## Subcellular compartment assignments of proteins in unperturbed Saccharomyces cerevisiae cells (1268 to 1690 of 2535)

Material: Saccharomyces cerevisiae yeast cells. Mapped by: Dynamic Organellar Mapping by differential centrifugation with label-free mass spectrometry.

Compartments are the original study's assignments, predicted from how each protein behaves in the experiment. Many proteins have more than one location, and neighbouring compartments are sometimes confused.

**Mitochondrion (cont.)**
* ISM1
* ISU2
* JAC1
* KGD1
* KGD2
* LAT1
* LEU9
* LIP2
* LIP5
* LPD1
* LSC1
* LSC2
* LYS12
* LYS4
* MAE1
* MAM33
* MAS1
* MAS2
* MBA1
* MCP2
* MCR1
* MCX1
* MCY1
* MDH1
* MDJ1
* MDL1
* MDL2
* MDM10
* MDM38
* MDV1
* MEF1
* MEF2
* MGE1
* MGM1
* MGM101
* MGR1
* MGR3
* MHR1
* MIA40
* MIC12
* MIC19
* MIC26
* MIC27
* MIC60
* MIP1
* MIR1
* MIS1
* MIX23
* MMF1
* MNE1
* MNP1
* MPC3
* MPM1
* MRH4
* MRM1
* MRP1
* MRP13
* MRP20
* MRP21
* MRP4
* MRP51
* MRP7
* MRPL1
* MRPL10
* MRPL11
* MRPL13
* MRPL15
* MRPL17
* MRPL19
* MRPL20
* MRPL22
* MRPL24
* MRPL25
* MRPL3
* MRPL35
* MRPL38
* MRPL4
* MRPL40
* MRPL44
* MRPL49
* MRPL50
* MRPL6
* MRPL7
* MRPL8
* MRPL9
* MRPS17
* MRPS18
* MRPS28
* MRPS35
* MRPS5
* MRPS8
* MRPS9
* MRS1
* MRS3
* MRX1
* MRX12
* MSC6
* MSD1
* MSE1
* MSF1
* MSH1
* MSK1
* MSM1
* MSP1
* MSR1
* MSS116
* MSS51
* MST1
* MSW1
* MSY1
* MTF1
* MTF2
* MTO1
* NAM2
* NAM9
* NAT2  annotated in UniProt as cytoplasm
* NDE1
* NDI1
* NFS1
* NFU1
* NGL1
* NIF3
* NUC1
* OAC1
* OCT1
* ODC1
* ODC2
* OM14
* OM45
* OMS1
* OXA1
* PAM16
* PAM18
* PDA1
* PDB1
* PDX1
* PET123
* PET127
* PET191
* PET54
* PET9
* PGC1
* PHB1
* PHB2
* PIC2
* PIM1
* PNT1
* POR1
* POS5
* PPA2
* PRX1
* PSD1
* PTC5
* PTH2  annotated in UniProt as cytoplasm
* PUT2
* QCR2
* QCR7
* QCR8
* RCF2
* RDL1
* RDL2
* REX2
* RIM1
* RIM2
* RIP1
* RMD9
* RML2
* RPM2
* RPO41
* RRF1
* RSM10
* RSM22
* RSM23
* RSM24
* RSM25
* RSM28
* RSM7
* SAL1
* SAM35
* SAM37
* SAM50
* SCM4  annotated in UniProt as membrane
* SCO1
* SDH1
* SDH2
* SDH7
* SDH8
* SHM1
* SHY1
* SLM5
* SLS1
* SOD2
* SOV1
* SSC1
* SSQ1
* SUV3
* TAH18
* TAM41
* TAZ1
* TCD1
* TCD2
* TCM62
* TIM10
* TIM11
* TIM13
* TIM23
* TIM44
* TIM50
* TIM54
* TIM8
* TIM9
* TOM20
* TOM22
* TOM40
* TOM70
* TOM71
* TUF1
* UTP23
* VAR1
* YDR061W
* YDR514C
* YEA6
* YHM2
* YIL002W-A
* YLF2
* YLH47
* YMC1
* YMC2
* YME1
* YME2
* YML6
* YMR31
* YNR040W
* YOR022C
* YSC83
* YTA12
* ZIM17

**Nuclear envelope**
* ASI1
* ASI3
* ASM4
* CDC31
* CNM67  annotated in UniProt as cytoplasm and cytoskeleton
* CSA1
* CSE1
* GLE2
* HEH2
* MLP1
* MLP2
* MPS3
* NDC1
* NIC96
* NSG1  annotated in UniProt as endoplasmic reticulum
* NSP1
* NUD1
* NUP1
* NUP100
* NUP116
* NUP120
* NUP133
* NUP145
* NUP157
* NUP159
* NUP170
* NUP188
* NUP192
* NUP2
* NUP42
* NUP49
* NUP53
* NUP57
* NUP60
* NUP82
* NUP84
* NUP85
* NUR1
* NVJ1
* POM152
* POM34
* SPC110
* SPC29
* SPC42
* SRC1
* ULP1
* YKL100C  annotated in UniProt as membrane and endoplasmic reticulum

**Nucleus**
* ABD1
* ABF1
* ACL4
* ACS2
* ADA2
* ALB1
* APJ1
* APN1
* ARP5
* ARP7
* ARP8
* ARP9
* ARX1
* ASF1
* ASG1
* BCP1
* BDF1
* BDP1
* BFR2
* BIK1  annotated in UniProt as cytoplasm and cytoskeleton
* BIM1  annotated in UniProt as cytoplasm and cytoskeleton
* BLM10
* BMS1
* BRE1
* BRF1
* BRN1
* BRR1
* BRR2
* BRX1
* BUD20
* BUD21
* BUD22
* BUD23
* BUR2
* CAC2
* CAF120
* CBC2
* CBF1
* CBF2
* CBF5
* CCL1
* CDC14
* CDC16
* CDC27
* CDC53
* CDC73
* CEF1
* CEG1
* CET1
* CFT1
* CFT2
* CGI121
* CHD1
* CIC1
* CKA1
* CKB1
* CKB2
* CKS1
* CLP1
* CMR1
* CMS1
* CRM1
* CRP1
* CSE2
* CSL4
* CSN12
* CST6
* CTF18
* CTF4
* CTK1
* CTR9
* CUS1
* CWC15
* CWC2
* CYC8
* DAL81
* DBP10
* DBP2
* DBP3
* DBP5
* DBP6
* DBP7
* DBP8
* DBP9
* DBR1
* DEP1
* DHR2
* DIG1
* DIM1
* DIP2
* DIS3
* DOT5
* DPB2
* DRN1
* DRS1
* DST1
* DUN1
* DUO1
* DUS1
* DUS3
* EAF1
* EAF3
* EBP2
* ECM1
* ECM16
* ECM2
* ECM29
* EFG1
* EMG1
* ENP1
* ENP2
* EPL1
* ERG13
* ESC1
* ESF1
* ESF2
* ESS1
* ETT1
* FAF1
* FAL1
* FAP7
* FCF1
* FCF2
* FHL1
* FIP1
* FKH1
* FKH2
* FOB1
* FPR3
* FPR4
* FUN30
* FUS3
* FYV7
* GAL11
* GAR1
* GBP2
* GCD10
* GCD14
* GCN5